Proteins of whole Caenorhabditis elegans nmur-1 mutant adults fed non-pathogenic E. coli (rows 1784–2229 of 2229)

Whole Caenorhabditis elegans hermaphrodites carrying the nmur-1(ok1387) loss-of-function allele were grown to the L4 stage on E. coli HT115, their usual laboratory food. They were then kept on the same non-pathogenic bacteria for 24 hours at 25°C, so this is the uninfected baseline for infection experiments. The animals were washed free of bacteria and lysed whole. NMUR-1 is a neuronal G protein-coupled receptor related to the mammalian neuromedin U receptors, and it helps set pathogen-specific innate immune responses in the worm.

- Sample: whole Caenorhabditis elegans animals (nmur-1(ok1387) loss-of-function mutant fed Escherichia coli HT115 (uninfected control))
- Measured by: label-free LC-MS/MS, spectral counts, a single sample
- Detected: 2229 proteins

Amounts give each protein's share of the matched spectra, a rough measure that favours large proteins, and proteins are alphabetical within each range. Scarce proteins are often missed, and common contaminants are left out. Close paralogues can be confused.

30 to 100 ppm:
- 2O16 (2O16)
- WD repeat-containing protein 55 (3E324)
- AB hydrolase-1 domain-containing protein (abhd-11.2)
- DNA-directed RNA polymerase II subunit RPB1 (ama-1)
- AP-1 complex subunit gamma (apg-1)
- MHD domain-containing protein (apm-1)
- ADP-ribosylation factor-like protein 8B (arl-8)
- Uncharacterized protein (B0379.1)
- RNA helicase (B0511.6)
- Beta carbonic anhydrase 1 (bca-1)
- HAD family phosphatase (bigr-1)
- EGF-like domain-containing protein (C01B10.6)
- TIP41-like protein (C02C2.6)
- Probable oligoribonuclease (C08B6.8)
- Palmitoyl-CoA hydrolase (C17C3.1)
- Uncharacterized protein (C18B2.3)
- NudC domain-containing protein 1 (C44E4.5)
- Glycerol-3-phosphate phosphatase (C45E5.1)
- DUF19 domain-containing protein (C46C2.5)
- Uncharacterized protein (C46G7.2)
- Alpha-amylase (C50B6.7)
- DUF281 domain-containing protein (C50F2.4)
- CP-type G domain-containing protein (C53H9.2)
- ShKT domain-containing protein (C54D10.3)
- DeHydrogenases, Short chain (C55A6.4)
- Caveolin-1 (cav-1)
- Poly(A)-specific ribonuclease (ccr-4)
- CDK5RAP3 protein homolog (cdkr-3)
- Histone RNA hairpin-binding protein (cdl-1)
- CaDmium Responsive (cdr-4)
- CaDmium Responsive (cdr-6)
- Thioredoxin domain-containing protein (CELE_D2092.4)
- Peptidase_M14 domain-containing protein (CELE_F02D8.4)
- PI31_Prot_N domain-containing protein (CELE_F09E5.7)
- FTH domain-containing protein (CELE_F10A3.17)
- WD_REPEATS_REGION domain-containing protein (CELE_F13H8.2)
- CPG4 domain-containing protein (CELE_F18A1.7)
- Amino_oxidase domain-containing protein (CELE_F37C4.6)
- SRP54 domain-containing protein (CELE_F38A1.8)
- MD-2-related lipid-recognition domain-containing protein (CELE_F42A10.7)
- Complex I-B14.5a (CELE_F45H10.3)
- Apple domain-containing protein (CELE_F56D3.1)
- Conserved domain protein (CELE_F57G8.7)
- Interferon-related developmental regulator N-terminal domain-containing protein (CELE_F58B3.6)
- RRM domain-containing protein (CELE_H05C05.1)
- Winged helix-turn-helix domain-containing protein (CELE_H14E04.2)
- Non-structural maintenance of chromosomes element 4 (CELE_H21P03.2)
- AB hydrolase-1 domain-containing protein (CELE_K01A2.5)
- TransThyretin-Related family domain (CELE_K03D3.2)
- EGF-like domain-containing protein (CELE_R08E3.1)
- Peroxiredoxin-like 2A (CELE_R53.5)
- WD_REPEATS_REGION domain-containing protein (CELE_T02H6.1)
- Gamma-glutamyltranspeptidase 1 (CELE_T03D8.6)
- Uncharacterized protein (CELE_T09B4.5)
- Secreted protein (CELE_T12D8.5)
- Cystatin domain-containing protein (CELE_T28D6.3)
- Transmembrane protein (CELE_W05F2.3)
- Protein phosphatase (CELE_W09D10.4)
- tRNA-dihydrouridine(47) synthase (CELE_Y37E11B.5)
- WD_REPEATS_REGION domain-containing protein (CELE_Y39G10AR.9)
- WD_REPEATS_REGION domain-containing protein (CELE_Y45F10D.7)
- Slit-like 3 protein (CELE_Y53H1B.2)
- SEC63 domain-containing protein (CELE_Y54E2A.4)
- Homeobox protein cut-like (CELE_Y56A3A.7)
- DUF4362 domain-containing protein (CELE_Y62H9A.4)
- Exportin-4 (CELE_Y69A2AR.16)
- Serine/threonine-protein phosphatase 2A activator (CELE_Y71H2AM.20)
- Glycine N-acyltransferase-like protein (CELE_ZK185.3)
- Nematode Specific Peptide family (CELE_ZK265.3)
- COesterase domain-containing protein (cest-25)
- COesterase domain-containing protein (cest-4)
- Calpain catalytic domain-containing protein (clp-7)
- Protein CLASP-2 (cls-2)
- Calnexin (cnx-1)
- Cuticle collagen 8 (col-8)
- Cytochrome OXidase assembly protein (cox-6b)
- COX6C domain-containing protein (cox-6c)
- COP9 signalosome complex subunit 5 (csn-5)
- Serine carboxypeptidase ctsa-3.1 (ctsa-3.1)
- Cytochrome b5 heme-binding domain-containing protein (cytb-5.1)
- Uncharacterized protein D2005.3 (D2005.3)
- PID domain-containing protein (dab-1)
- Protein DDI1 homolog 1 (ddi-1)
- Uncharacterized oxidoreductase F53C11.3 (decr-1.1)
- DeHydrogenases, Short chain (dhs-13)
- DeHydrogenases, Short chain (dhs-22)
- DyNactin Complex component (dnc-3)
- J domain-containing protein (dnj-23)
- J domain-containing protein (dnj-30)
- Guanine nucleotide-binding protein subunit alpha (egl-30)
- SUI1 domain-containing protein (eif-1)
- ELongator complex Protein Component (elpc-2)
- Ethanolamine-phosphate phospho-lyase homolog 1 (eppl-1)
- SH3 domain-containing protein (eps-8)
- Chloride intracellular channel exc-4 (exc-4)
- DNA-(apurinic or apyrimidinic site) endonuclease (exo-3)
- Exosome complex component RRP45 (exos-9)
- DNA polymerase delta catalytic subunit (F10C2.4)
- Probable DNA polymerase delta small subunit (F12F6.7)
- Uncharacterized protein F54C8.7 (F54C8.7)
- FTH domain-containing protein (fbxa-72)
- Peptidylprolyl isomerase (fkb-3)
- Probable FAD synthase (flad-1)
- Probable H/ACA ribonucleoprotein complex subunit 1-like protein (garr-1)
- Putative glucosylceramidase 1 (gba-1)
- Gamma-tubulin interacting protein 2 (gip-2)
- Female germline-specific tumor suppressor gld-1 (gld-1)
- SURF6 homolog gldi-11 (gldi-11)
- Polypeptide N-acetylgalactosaminyltransferase 5 (gly-5)
- HAlF transporter (PGP related) (haf-7)
- HECT-type E3 ubiquitin transferase (hecd-1)
- Structural maintenance of chromosomes protein 1 (him-1)
- HMG (hmg-11)
- CCA tRNA nucleotidyltransferase 1, mitochondrial (hpo-31)
- Argonaute protein hrde-1 (hrde-1)
- Intermediate filament protein ifp-1 (ifp-1)
- Probable calcium-binding mitochondrial carrier K02F3.2 (K02F3.2)
- Putative tricarboxylate transport protein, mitochondrial (K11H3.3)
- K+/Cl-Cotransporter (kcc-1)
- KLOtho (Mammalian aging-associated protein) homolog (klo-2)
- Kinesin-like protein klp-12 (klp-12)
- Electron transfer flavoprotein-ubiquinone oxidoreductase, mitochondrial (let-721)
- DNA ligase 1 (lig-1)
- LysM domain-containing protein (lmd-3)
- Ragulator complex protein LAMTOR2 homolog (lmtr-2)
- NADH dehydrogenase [ubiquinone] iron-sulfur protein 4, mitochondrial (lpd-5)
- NFU1 iron-sulfur cluster scaffold homolog, mitochondrial (lpd-8)
- LNS2 domain-containing protein (lpin-1)
- Methionine aminopeptidase (map-1)
- Calcium-transporting ATPase (mca-2)
- MFS_4 domain-containing protein (mct-4)
- Dual specificity mitogen-activated protein kinase kinase mek-2 (mek-2)
- Molybdopterin molybdenumtransferase (moc-1)
- Mannose-P-dolichol utilization defect 1 protein homolog (mpdu-1)
- MercaptoPyruvate SulfurTransferase homolog (mpst-6)
- Double-strand break repair protein mre-11 (mre-11)
- Mortality factor related protein 1 (mrg-1)
- Mitochondrial Ribosomal Protein, Large (mrpl-12)
- Small ribosomal subunit protein uS10m (mrps-10)
- Small ribosomal subunit protein uS17m (mrps-17)
- Ig-like domain-containing protein (mrps-27)
- Probable NADH dehydrogenase [ubiquinone] iron-sulfur protein 8, mitochondrial (ndus-8)
- Putative nudix hydrolase 2 (ndx-2)
- NHL (Ring finger b-box coiled coil) domain containing (nhl-2)
- Sodium/potassium-transporting ATPase subunit beta-1 (nkb-1)
- Nanos-type domain-containing protein (nos-3)
- Nuclear Pore complex Protein (npp-11)
- Nuclear pore protein (npp-13)
- Nucleoporin SEH1 (npp-18)
- Nuclear Pore complex Protein (npp-3)
- NADH dehydrogenase [ubiquinone] 1 alpha subcomplex assembly factor 3 (nuaf-3)
- SPARC (ost-1)
- Dolichyl-diphosphooligosaccharide--protein glycosyltransferase subunit 2 (ostd-1)
- Serine/threonine-protein kinase par-1 (par-1)
- Prolyl carboxy peptidase like protein 5 (pcp-5)
- ABC transmembrane type-1 domain-containing protein (pmp-5)
- Amidophosphoribosyltransferase (ppat-1)
- Serine/threonine-protein phosphatase 4 regulatory subunit 1 (ppfr-1)
- Serine/threonine protein phosphatase 2A regulatory subunit (pptr-2)
- MATH domain-containing protein (pqn-87)
- Putative 6-pyruvoyl tetrahydrobiopterin synthase (ptps-1)
- Glutamine-dependent NAD(+) synthetase (qns-1)
- Ras-related protein Rab-18 (rab-18)
- RAB family (rab-35)
- Receptor Mediated Endocytosis (rme-2)
- DNA-directed RNA polymerase II subunit rpb-9 (rpb-9)
- Probable splicing factor, arginine/serine-rich 4 (rsp-4)
- Serine/threonine-protein phosphatase 6 regulatory subunit (saps-1)
- SCO (Yeast Suppressor of Cytochrome Oxidase deficiency) homolog (sco-1)
- Protein transport protein Sec61 subunit beta (sec-61.b)
- Probable selenide, water dikinase (seld-1)
- Surfeit locus protein 4 homolog (sft-4)
- Skp1-related protein (skr-12)
- Mitochondrial dicarboxylate carrier (slc-25a10)
- SLY1 homolog (sly-1)
- SMK-1 domain-containing protein (smk-1)
- Suppressor of PAr-Two defect (spat-2)
- Signal peptidase complex subunit 3 (spcs-3)
- Serine palmitoyltransferase 1 (sptl-1)
- Sperm-specific class P protein 34 (ssp-34)
- Signal transducing adapter molecule 1 (stam-1)
- Stomatin-like protein stl-1 (stl-1)
- SYF pre-mRNA splicing factor homolog (syf-1)
- Transforming acid coiled-coil-containing protein 1 (tac-1)
- Pre-rRNA-processing protein TSR1 homolog (tag-151)
- TPX2 (Targeting Protein for Xenopus Klp2)-Like (tpxl-1)
- ThioredoXin Domain Containing protein homolog (txdc-12.2)
- U2AF splicing factor (uaf-2)
- UDP-glucuronosyltransferase (ugt-22)
- UDP-glucuronosyltransferase (ugt-61)
- Acetylcholine regulator unc-18 (unc-18)
- BAG domain-containing protein (unc-23)
- Vacuolar protein sorting-associated protein 26 (vps-26)
- Worm AIF (Apoptosis inducing factor) Homolog (wah-1)
- Ribosome biogenesis protein NOP53 (Y39B6A.33)
- L-2-hydroxyglutarate dehydrogenase, mitochondrial (Y45G12B.3)
- Ribosome production factor 2 homolog (Y54E10A.10)
- Uncharacterized protein Y92H12BR.3 (Y92H12BR.3)
- Protein BCCIP homolog (ZK1127.4)

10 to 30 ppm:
- Anion exchange protein (abts-1)
- PlsC domain-containing protein (acl-14)
- Fatty Acid CoA Synthetase family (acs-22)
- Apical junction molecule ajm-1 (ajm-1)
- FoP_duplication domain-containing protein (aly-2)
- Peptidase A1 domain-containing protein (asp-14)
- Probable uridine-cytidine kinase (B0001.4)
- Uncharacterized protein B0361.3 (B0361.3)
- Uncharacterized protein B0416.5 (B0416.5)
- Fe2OG dioxygenase domain-containing protein (B0564.2)
- RAP domain-containing protein (B0564.7)
- Beta-Carotene 15,15'-MonoOxygenase (bcmo-2)
- Biogenesis of lysosome-related organelles complex 1 subunit 2 (blos-2)
- Mitotic checkpoint serine/threonine-protein kinase bub-1 (bub-1)
- Protein BUD31 homolog (bud-31)
- Uncharacterized protein byn-1 (byn-1)
- HpcH_HpaI domain-containing protein (C01G10.7)
- Multifunctional methyltransferase subunit TRM112-like protein (C04H5.1)
- Uncharacterized protein (C10B5.3)
- Queuosine salvage protein (C11D2.4)
- C2H2-type domain-containing protein (C16A3.4)
- Proteasome assembly chaperone 3 (C25A1.20)
- Protein kinase domain-containing protein (C39H7.1)
- TspO/MBR family protein (C41G7.9)
- Neuropeptide-Like Protein (C45B2.2)
- Fibrinogen C-terminal domain-containing protein (C49C8.5)
- ShKT domain-containing protein (C49G7.3)
- Methyltransf_11 domain-containing protein (C51E3.9)
- Uncharacterized protein C51G7.4 (C51G7.4)
- Adenylyl cyclase-associated protein (cas-2)
- SAP domain-containing protein (ccar-1)
- HTH OST-type domain-containing protein (CELE_D1081.7)
- Diphthine--ammonia ligase (CELE_E01A2.5)
- Non-structural maintenance of chromosomes element 4 (CELE_F14H3.6)
- TPM domain-containing protein (CELE_F15B9.10)
- Uridine kinase (CELE_F19B6.1)
- DeHydrogenases, Short chain (CELE_F20G2.1)
- 3-hydroxyacyl-CoA dehydrogenase NAD binding domain-containing protein (CELE_F21C10.10)
- N-acetyltransferase domain-containing protein (CELE_F21C10.9)
- ShKT domain-containing protein (CELE_F23B12.4)
- Pre-mRNA-processing factor 39 (CELE_F25B4.5)
- DUF2147 domain-containing protein (CELE_F27E5.7)
- Mitochondrial import inner membrane translocase subunit Tim21 (CELE_F32A11.1)
- KIF-binding protein (CELE_F33C8.4)
- TPR_REGION domain-containing protein (CELE_F33H2.6)
- WD_REPEATS_REGION domain-containing protein (CELE_F46C5.9)
- OCIA domain-containing protein (CELE_F48C1.6)
- Integrator complex subunit 12 (CELE_F53H1.4)
- FK506-binding protein 5-like (CELE_F56D5.6)
- Putative rRNA methyltransferase (CELE_H06I04.3)
- Collagen alpha-5(IV) chain (CELE_H17B01.2)
- NTF2-like domain-containing protein (CELE_H29C22.1)
- Pyroglutamyl-peptidase 1 (CELE_M04C9.3)
- T-complex protein 11-like protein 1 (CELE_M05D6.2)
- DUF4440 domain-containing protein (CELE_R02C2.7)
- Signal recognition particle receptor subunit beta (CELE_R186.3)
- ANK_REP_REGION domain-containing protein (CELE_R31.2)
- Phenazine biosynthesis-like domain-containing protein (CELE_T04A11.1)
- DUF148 domain-containing protein (CELE_T04G9.7)
- TIL domain-containing protein (CELE_T06E6.10)
- ANK_REP_REGION domain-containing protein (CELE_T07C4.3)
- Probable imidazolonepropionase (CELE_T12A2.1)
- EGF-like domain-containing protein (CELE_T13C2.6)
- MICOS complex subunit MIC13 (CELE_W04C9.2)
- WD_REPEATS_REGION domain-containing protein (CELE_W07E6.2)
- Secreted protein (CELE_W09C3.7)
- Carboxypeptidase (CELE_Y16B4A.2)
- Cathepsin L-like proteinase (CELE_Y40H7A.10)
- Transmembrane 9 superfamily member (CELE_Y41D4A.4)
- NTP_transferase domain-containing protein (CELE_Y47D9A.1)
- Diphosphomevalonate decarboxylase (CELE_Y48B6A.13)
- Tyrosine-protein phosphatase (CELE_Y48G9A.9)
- Amidase domain-containing protein (CELE_Y53F4B.18)
- Lipase_3 domain-containing protein (CELE_Y54G2A.45)
- Armadillo repeat-containing protein 4 (CELE_Y57A10A.27)
- Probable tRNA N6-adenosine threonylcarbamoyltransferase (CELE_Y71H2AM.1)
- Delta(24)-sterol reductase (CELE_Y7A5A.1)
- Nuclear export mediator factor NEMF (CELE_Y82E9BR.18)
- DUF2428 domain-containing protein (CELE_Y92H12A.5)
- DUF155 domain-containing protein (CELE_ZK1010.2)
- Uncharacterized protein (CELE_ZK1058.9)
- Flocculation protein FLO11 (CELE_ZK84.1)
- Cysteine and histidine-rich domain-containing protein 1 (chp-1)
- Choline Kinase A (cka-1)
- ATP-dependent DNA helicase II subunit 2 (cku-80)
- C-type lectin domain-containing protein (clec-47)
- C-type LECtin (clec-66)
- Protein clpf-1 (clpf-1)
- Protein phosphatase 2B regulatory subunit cnb-1 (cnb-1)
- Conserved oligomeric Golgi complex subunit 8 (cogc-8)
- Col_cuticle_N domain-containing protein (col-184)
- MPN domain-containing protein (csn-6)
- Carboxypeptidase (ctsa-4.2)
- Copper homeostasis protein cutC homolog (cutc-1)
- CYtochrome P450 family (cyp-25a2)
- Cytochrome b5 heme-binding domain-containing protein (cytb-5.2)
- Thialysine N-epsilon-acetyltransferase (D2023.4)
- Mammalian cell Death Associated Protein related (dap-3)
- m7GpppX diphosphatase (dcs-1)
- RNA helicase (ddx-27)
- Dihydroorotate dehydrogenase (quinone), mitochondrial (dhod-1)
- Dihydropyrimidinase 2 (dhp-2)
- Deoxyhypusine synthase (dhps-1)
- DeHydrogenases, Short chain (dhs-24)
- 2-oxoacid_dh domain-containing protein (dlat-2)
- Disks large homolog 1 (dlg-1)
- Dynactin subunit 1 (dnc-1)
- Downstream Of DAF-16 (Regulated by DAF-16) (dod-18)
- Dipeptidyl peptidase family member 2 (dpf-2)
- AP-2 complex subunit mu (dpy-23)
- Thymidylate kinase (dtmk-1)
- Dauer Up-Regulated (dur-1)
- Dynein light chain roadblock (dyrb-1)
- DFDF domain-containing protein (edc-3)
- LDL receptor repeat-containing protein egg-1 (egg-1)
- Eukaryotic translation initiation factor 4C (eif-1.a)
- Eukaryotic Initiation Factor (eif-2bdelta)
- Intron-binding protein aquarius (emb-4)
- RNase_PH domain-containing protein (exos-7)
- Uncharacterized protein F23B12.7 (F23B12.7)
- MIP18 family protein F45G2.10 (F45G2.10)
- MICOS complex subunit Mic10 (F54A3.5)
- Periodic tryptophan protein 2 homolog (F55F8.3)
- Fatty acid amide hydrolase 1 (faah-1)
- Delta(9)-fatty-acid desaturase fat-5 (fat-5)
- CAAX prenyl protease 1 homolog (fce-1)
- FErroChelatase-Like (fecl-1)
- Protein phosphatase fem-2 (fem-2)
- Folate-like transporter 2 (folt-2)
- K Homology domain-containing protein (fubl-1)
- Germinal center kinase 3 (gck-3)
- GEX Interacting protein (gei-15)
- Probable glutamine synthetase (gln-2)
- Glutaredoxin domain-containing protein (glrx-21)
- GPN-loop GTPase 1 (gop-2)
- HAlF transporter (PGP related) (haf-4)
- ABC transmembrane type-1 domain-containing protein (haf-9)
- Inosine triphosphate pyrophosphatase (hap-1)
- Histone 24 (his-24)
- Cadmium-inducible lysosomal protein CDR-5 (hrg-2)
- RRM domain-containing protein (hrpf-2)
- Innexin (inx-13)
- Innexin (inx-15)
- ITSN (Intersectin) family (itsn-1)
- Ribosome biogenesis protein BRX1 homolog (K12H4.3)
- Beta-lactamase domain-containing protein (lact-1)
- LEM protein 2 (lem-2)
- Rho-associated protein kinase let-502 (let-502)
- Lipoyl synthase, mitochondrial (lias-1)
- LIM domain family (lim-9)
- Protein lon-8 (lon-8)
- Probable U6 snRNA-associated Sm-like protein LSm4 (lsm-4)
- MFS domain-containing protein (mct-6)
- Tubulin beta-1 chain (mec-7)
- Mitochondrial Ribosomal Protein, Large (mrpl-37)
- Small ribosomal subunit protein uS5m (mrps-5)
- ESCRT-I complex subunit MVB12A (mvb-12)
- Zinc metalloproteinase nas-37 (nas-37)
- DUF1681 domain-containing protein (ncap-1)
- Probable NADH dehydrogenase [ubiquinone] 1 beta subcomplex subunit 2, mitochondrial (ndub-2)
- Putative nudix hydrolase 6 (ndx-6)
- Nuclear pore complex protein 15 (npp-15)
- Nuclear pore complex protein npp-16 (npp-16)
- Ufm1-specific protease (odr-8)
- Protein pad-1 (pad-1)
- Integrin alpha pat-2 (pat-2)
- Prolyl Carboxy Peptidase like (pcp-3)
- Putative choline-phosphate cytidylyltransferase (pcyt-1)
- p-GlycoProtein related (pgp-2)
- Multidrug resistance protein pgp-3 (pgp-3)
- Isochorismatase domain-containing protein (pnc-1)
- DNA polymerase (pola-1)
- Serine/threonine-protein phosphatase 4 catalytic subunit 1 (pph-4.1)
- Serine/threonine-protein phosphatase 6 catalytic subunit (pph-6)
- Bifunctional 3'-phosphoadenosine 5'-phosphosulfate synthase pps-1 (pps-1)
- Piwi-like protein (prg-1)
- RAL (Ras-related GTPase) homolog (ral-1)
- RBD (RNA binding domain) protein (rbd-1)
- NEDD8-activating enzyme E1 catalytic subunit (rfl-1)
- Ribonuclease T2 protein rnst-2 (rnst-2)
- DNA-directed RNA polymerase II subunit RPB7 (rpb-7)
- Probable-ribose 5-phosphate isomerase (rpia-1)
- Probable splicing factor, arginine/serine-rich 2 (rsp-2)
- Ras SUppressor homolog (rsu-1)
- Mitochondrial import inner membrane translocase subunit TIM50 (scpl-4)
- Soluble NSF attachment protein 29 (snap-29)
- F-spondin (spon-1)
- Saposin B-type domain-containing protein (spp-4)
- Steroidogenic acute regulatory-like protein 1 (strl-1)
- Dolichyl-diphosphooligosaccharide--protein glycosyltransferase subunit stt-3 (stt-3)
- Uncharacterized protein T09B9.4 (T09B9.4)
- mRNA cap guanine-N(7) methyltransferase (tag-72)
- TropoNin T (tnt-3)
- Mitochondrial import receptor subunit TOM22 homolog (tomm-22)
- Mitochondrial import receptor subunit TOM40 homolog (tomm-40)
- Mitochondrial import receptor subunit tomm-70 (tomm-70)
- Protein tost-1 (tost-1)
- Translocon-associated protein subunit beta (trap-2)
- RRM domain-containing protein (trm-2a)
- Thioredoxin reductase 1 (trxr-1)
- TransThyretin-Related family domain (ttr-14)
- TransThyretin-Related family domain (ttr-25)
- TransThyretin-Related family domain (ttr-44)
- TWiK family of potassium channels protein 18 (twk-18)
- Thioredoxin domain-containing protein 9 (txdc-9)
- UDP-glucuronosyltransferase (ugt-23)
- Putative UDP-glucuronosyltransferase ugt-46 (ugt-46)
- AAA_28 domain-containing protein (unc-132)
- V-type proton ATPase 116 kDa subunit a 1 (unc-32)
- LIM domain-containing protein unc-95 (unc-95)
- U6 snRNA-specific terminal uridylyltransferase (usip-1)
- Ubiquitin carboxyl-terminal hydrolase usp-48 (usp-48)
- Related to yeast Vacuolar Protein Sorting factor (vps-60)
- WD repeat-containing protein wdr-5.1 (wdr-5.1)
- Probable cytosolic iron-sulfur protein assembly protein CIAO1 homolog (Y18D10A.9)
- E3 ubiquitin-protein ligase listerin (Y54E10A.11)
- PITH domain-containing protein ZK353.9 (ZK353.9)
- Brix domain-containing protein ZK795.3 (ZK795.3)

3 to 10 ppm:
- Kinesin-like protein (bmk-1)
- ANK_REP_REGION domain-containing protein (C18F10.7)
- RNA helicase (C24H12.4)
- DB domain-containing protein (C49F8.3)
- Williams-Beuren syndrome chromosomal region 16 protein (CELE_W09G3.7)
- DUF3945 domain-containing protein (CELE_Y38E10A.17)
- DUF833-domain-containing protein (CELE_Y80D3A.9)
- Proteoglycan 4 (CELE_ZC449.5)
- Col_cuticle_N domain-containing protein (col-119)
- Cytochrome OXidase assembly protein (cox-5b)
- Chondroitin ProteoGlycan (cpg-24)
- D-aspartate oxidase 1 (ddo-1)
- Protein dif-1 (dif-1)
- Chloride intracellular channel exl-1 (exl-1)
- Probable phosphomannomutase (F52B11.2)
- RNA polymerase II subunit A C-terminal domain phosphatase (fcp-1)
- Amino_oxidase domain-containing protein (glf-1)
- Hydroxymethylglutaryl-CoA synthase (hmgs-1)
- Alpha-catenin-like protein hmp-1 (hmp-1)
- InTestinal NeureXin-like (itx-1)
- Neur_chan_LBD domain-containing protein (lgc-34)
- ANK_REP_REGION domain-containing protein (mlt-3)
- Large ribosomal subunit protein mL44 (mrpl-44)
- Protein npp-24 (npp-24)
- NOT2_3_5 domain-containing protein (ntl-3)
- PUM-HD domain-containing protein (puf-3)
- Cleavage stimulation factor (Q18907)
- Translational Activator of Cytochrome c Oxidase (taco-1)
- Putative UDP-glucuronosyltransferase ugt-58 (ugt-58)